# TCDM_04375 – non-specific serine/threonine protein kinase, Trypanosoma cruzi

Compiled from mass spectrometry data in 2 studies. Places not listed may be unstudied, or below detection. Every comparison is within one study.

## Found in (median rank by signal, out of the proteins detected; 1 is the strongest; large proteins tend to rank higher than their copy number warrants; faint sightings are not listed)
* cultured cells [no. 1500 of 3500 (2 studies, 770 to 2200)]
* cultured cells (Trypanosoma cruzi with Rattus norvegicus) [no. 1900 of 3100 (1 study)]

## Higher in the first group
* metacyclic trypomastigotes vs epimastigotes — Trypanosoma cruzi Sylvio X10 metacyclic trypomastigotes purified from culture vs Trypanosoma cruzi Sylvio X10 epimastigotes from axenic culture — 8.8x (n=4)
* amastigotes vs epimastigotes — Trypanosoma cruzi Sylvio X10 amastigotes purified from infected H9-C2 cardiomyocyte cultures vs Trypanosoma cruzi Sylvio X10 epimastigotes from axenic culture — 2.4x (n=4)
* cell-derived trypomastigotes vs epimastigotes — Trypanosoma cruzi Sylvio X10 cell culture-derived trypomastigotes from infected H9-C2 cardiomyocyte cultures vs Trypanosoma cruzi Sylvio X10 epimastigotes from axenic culture — 5.5x (n=4)